Chlorocebus sabaeus Glutamine and serine rich 1 (QSER1) [A0A0D9QYZ5]

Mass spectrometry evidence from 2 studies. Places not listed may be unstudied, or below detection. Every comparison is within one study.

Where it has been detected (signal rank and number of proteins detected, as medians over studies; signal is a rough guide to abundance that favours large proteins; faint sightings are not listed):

Vero E6 cells  no. 2700 of 6100 (1 study)
Vero E6 cells (Chlorocebus sabaeus with Severe acute respiratory syndrome coronavirus 2)  no. 3200 of 6100 (1 study)
COS-7 cells  no. 4900 of 7900 (1 study)